== Msr1 – Macrophage scavenger receptor types I and II in Mus musculus ==

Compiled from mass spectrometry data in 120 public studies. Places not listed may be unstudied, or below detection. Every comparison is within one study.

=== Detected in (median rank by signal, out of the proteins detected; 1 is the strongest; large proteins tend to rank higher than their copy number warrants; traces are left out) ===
  J774A.1 cells (Mus musculus with Mycobacterium smegmatis)	#39 of 430 (1 study)
  J774A.1 cells	#140 of 3200 (2 studies, 79 to 200)
  peritoneal exudate cells	#280 of 4700 (1 study)
  peritoneal macrophages	#380 of 6800 (1 study)
  liver endothelial cells	#360 of 4100 (1 study)
  liver sinusoidal endothelial cells	#470 of 6500 (1 study)
  macrophages	#490 of 5500 (2 studies, 370 to 610)
  bone marrow-derived macrophages (Mus musculus with Mycobacterium avium)	#360 of 2100 (1 study)
  RAW264.7 cells (Mus musculus with Streptococcus suis)	#470 of 2800 (1 study)
  small intestine	#750 of 6900 (1 study)
  bone marrow-derived dendritic cells	#720 of 2900 (2 studies, 560 to 870)
  bone marrow-derived macrophages	#920 of 3600 (13 studies, middle half 640 to 1000)
  bone marrow-derived dendritic cells (Mus musculus with Murine coronavirus)	#790 of 2600 (1 study)
  monocytic MDSCs	#680 of 1900 (1 study)
  RAW264.7 cells	#1200 of 4900 (5 studies, 380 to 3600)
  preosteoclasts	#1300 of 5600 (1 study)
  cultured microglia	#1500 of 7000 (1 study)
  liver-recruited macrophages	#1400 of 4600 (1 study)
  synovial fluid cells	#1200 of 3100 (1 study)
  Hoxb8-derived macrophages	#1500 of 5100 (2 studies, 1100 to 2000)
  spinal cord macrophages	#2300 of 8400 (1 study)
  IMG microglial cells	#2200 of 7700 (2 studies, 2100 to 2300)
  immortalized bone marrow-derived macrophages	#1700 of 3900 (4 studies, 1300 to 3400)
  gonadal white adipocytes	#2500 of 7600 (1 study)
  spermatocytes	#2400 of 7000 (1 study)
  BMA3.1A7 cells	#2200 of 5500 (1 study)
  immortalized macrophages	#2100 of 4900 (1 study)
  N9 microglia	#2600 of 6300 (1 study)
  bone marrow monocytes	#2100 of 4100 (1 study)
  diaphragm	#2700 of 6100 (1 study)
  osteoclasts	#2200 of 3400 (1 study)
  peritoneal mast cells	#2600 of 4700 (1 study)
  colon	#2900 of 5700 (2 studies, 2600 to 3100)
  liver	#3000 of 5700 (38 studies, middle half 2300 to 3700)
  bone marrow inflammatory monocytes	#3300 of 6700 (1 study)
  BV-2 cells	#3500 of 7100 (2 studies, 2900 to 4000)
  hepatocytes	#3400 of 5300 (2 studies, 2700 to 4000)
  subcutaneous white adipose tissue	#3900 of 6900 (2 studies, 2800 to 5000)
  blood myeloid cells	#3600 of 6000 (1 study)
  jejunum	#4100 of 7600 (2 studies, 3200 to 5100)
  mammary xenograft tumor (Homo sapiens with Mus musculus)	#4600 of 8300 (1 study)
  visceral adipose tissue	#4800 of 8700 (1 study)
  embryonic fibroblasts	#4900 of 8800 (1 study)
  intestine	#4800 of 7800 (2 studies, 4200 to 5300)
  spleen	#5400 of 8300 (1 study)
  fibroblasts	#5400 of 7900 (1 study)
  pancreas	#5400 of 7900 (1 study)
  subcutaneous adipose tissue	#6000 of 8700 (1 study)
  kidney	#6900 of 11000 (1 study)

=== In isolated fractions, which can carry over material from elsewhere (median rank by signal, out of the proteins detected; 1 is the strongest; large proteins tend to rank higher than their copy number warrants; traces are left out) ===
  bone marrow-derived macrophages, phagosomes	#31 of 2100 (1 study)
  bone marrow-derived dendritic cells, phagosomes	#61 of 2300 (1 study)
  RAW264.7 cells, phagosomes	#120 of 2800 (1 study)
  COPI vesicles	#150 of 560 (1 study)
  J774 macrophages, light membranes	#490 of 3100 (1 study)
  MH-S cells, extracellular vesicles	#1000 of 4300 (1 study)

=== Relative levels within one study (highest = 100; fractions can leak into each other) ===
  liver 100, brain 22, kidney 19
  cultured microglia 100, BV-2 cells 40
  liver 100, kidney 33, brain 24

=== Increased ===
  Compound 27 Elovl1 inhibitor (7 days) vs vehicle [membrane fraction of bone marrow cells from INR leukemic mice co-cultured with bone marrow endothelial cells]: 2.4-fold (n=3)
  LPS (48 h) vs untreated, wild type [bone marrow-derived macrophages from mice]: 3.2-fold (n=3)
  LPS (10 ng/ml, 24 h) vs untreated [bone marrow-derived macrophages differentiated in vitro with M-CSF from C57BL/6J mice]: 2-fold (n=4)
  high-fat diet vs normal chow diet [interscapular brown adipose tissue of mice]: 2.1-fold (n=4)
  treated vs untreated [distal colon of mice]: 2.7-fold (n=8)
  medium from Atg7 knockout adipocytes vs medium from wild type adipocytes, both on high-fat diet [medium conditioned for 24 h by gonadal white adipose tissue adipocytes from high-fat-diet-fed mice]: 2.1-fold (n=4)
  LPS (24 h) vs untreated, in wild type cells [immortalized adult-derived mouse microglial (IMG) cells]: 1.6-fold (n=3)
  LPS (24 h) vs untreated, in Kdm5b knockout cells [immortalized adult-derived mouse microglial (IMG) cells]: 1.9-fold (n=3)
  LPS (12 h) vs untreated [immortalised bone marrow-derived macrophages (iBMDM) from mice, control sgRNA]: 1.5-fold (n=4)
  Pam3CSK4 (100 ng/mL, 6 h) vs untreated [immortalized bone-marrow-derived macrophages from mice]: 2.4-fold (n=3)
  extracellular Kdo2-lipid A (1 ng/mL, 24 h) vs untreated [immortalized bone-marrow-derived macrophages from mice]: 2.4-fold (n=3)
  transfected Kdo2-lipid A (1 ng/mL, 24 h) vs untreated [immortalized bone-marrow-derived macrophages from mice]: 1.8-fold (n=3)
  Pam3CSK4 priming then transfected Kdo2-lipid A vs untreated [immortalized bone-marrow-derived macrophages from mice]: 2.6-fold (n=3)
  Pam3CSK4 priming then transfected lipid IVa vs untreated [immortalized bone-marrow-derived macrophages from mice]: 2.2-fold (n=3)
  LPS (24 h) vs untreated [immortalized mouse macrophages (wild type)]: 2.2-fold (n=3)
  LPS (24 h) vs untreated, in MARCKS knockout cells [immortalized mouse macrophages with CRISPR MARCKS knockout]: 2-fold (n=3)
  liver-specific Uox knockout vs control [kidney of mice with hepatocyte-specific Uox deletion and control mice]: quantified only in Uox cko (n=6)
  AML1-ETO-driven vs MLL-AF9-driven leukemia [leukemia stem cell-enriched GFP+Kit+ bone marrow cells from mice transplanted with LSK cells transduced with an oncogene]: 12-fold (n=4)
  CCl4 vs olive oil control [liver of male C57BL/6 mice]: 1.4-fold (n=3)
  advanced NASH (fibrotic) vs normal [liver of mice]: 1.8-fold (n=8)
  C26 tumour-bearing cachexia vs PBS control, both vehicle-treated [liver of adult male CD2F1 mice]: 2-fold (n=4)
  fast food-mimicking diet vs low-fat diet, both at 22 °C for 24 weeks [liver of adult male mice]: 1.7-fold (n=6)
  bleomycin vs saline, in Vcan heterozygous mice [lung tissue of mice]: quantified only in Vcan+/- bleomycin (n=3)
  cerulein-induced acute pancreatitis vs sham [pancreas of mice]: 3.2-fold (n=6)
  treated vs untreated [proximal colon of mice]: 5.4-fold (n=8)
  LPS vs untreated, in ROSA control knockout cells [RAW264.7-Dox-Cas9 mouse macrophage cells with Cas9 induced by doxycycline]: 13-fold (n=3)
  Mycobacterium abscessus infection vs uninfected [microvesicles isolated from culture medium of mouse RAW 264.7 macrophages]: 1.7-fold (n=3)
  Pkp2 conditional knockout vs control [right ventricle of mice]: 1.5-fold (n=5)

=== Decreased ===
  Msr1 knockout vs wild type [bone marrow-derived macrophages from C57BL/6J mice]: quantified only in WT BMDM (n=4)
  Kdm5b knockout pool vs wild type [immortalized adult-derived mouse microglial (IMG) cells]: 1.8-fold (n=3)
  Kdm5b knockout pool vs wild type, both untreated [immortalized adult-derived mouse microglial (IMG) cells]: 1.9-fold (n=3)
  Kdm5b knockout pool vs wild type, both with 50 mM ethanol for 24 h [immortalized adult-derived mouse microglial (IMG) cells]: 2.4-fold (n=3)
  extracellular lipid IVa vs extracellular Kdo2-lipid A (1 ng/mL, 24 h) [immortalized bone-marrow-derived macrophages from mice]: 2.6-fold (n=3)
  LPS (6 h) vs untreated, in MARCKS knockout cells [immortalized mouse macrophages with CRISPR MARCKS knockout]: 1.6-fold (n=3)
  Coxiella burnetii infection vs uninfected [extracellular vesicles from J774 mouse macrophage cultures]: 2.1-fold
  NPLC0393 vs no NPLC0393, both with CCl4 [liver of male C57BL/6 mice]: 1.3-fold (n=3)
  treadmill exercise training vs sedentary, both on a high-fat diet [liver of mice]: 1.7-fold (n=8)
  Ndufs4 knockout vs non-targeting control [allograft tumors of mouse melanoma cells grown in C57BL/6 mice]: 1.8-fold (n=4)
  monocytic MDSC vs TAM [purified monocytic myeloid-derived suppressor cells differentiated ex vivo from bone marrow of C57BL/6 mice vs ex vivo differentiated bone marrow-derived myeloid cells of C57BL/6 mice cultured in B16F0-MCSF conditioned medium]: 3.3-fold (n=3)
  Psmb7 knockout vs ROSA control knockout, both stimulated with LPS [RAW264.7-Dox-Cas9 mouse macrophage cells with Cas9 induced by doxycycline]: 2.1-fold (n=3)

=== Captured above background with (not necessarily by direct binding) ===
  CLOCK pull-down vs IgG control, ZT7 [chromatin immunoprecipitates from formaldehyde-crosslinked liver of C57BL/6N mice]: quantified only in CLOCK ZT7 (n=4)

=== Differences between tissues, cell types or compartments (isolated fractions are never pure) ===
  CD11b-high vs CD11b-low precursors, both from control mice [Mus musculus bone marrow monocytes]: 2.3-fold higher (n=4)
  kidney vs liver, ZT7 [Mus musculus nuclear extract]: 3.1-fold lower (n=3)
  liver vs brain [Mus musculus]: 4.6-fold higher (n=2)
  liver vs brain [Mus musculus]: 4.1-fold higher (n=2)
  sorted mast cells vs total peritoneal exudate cells [Mus musculus]: 4.4-fold lower (n=6)

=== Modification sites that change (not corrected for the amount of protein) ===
  S22 phosphorylation (P30204): hepatocyte Lkb1 knockout vs wild type, fasted [liver of adult male fasted mice with inducible hepatocyte-specific Lkb1 deletion or Cre-negative Lkb1 flox littermate controls]: quantified only in Lkb1 KO fasted (n=4)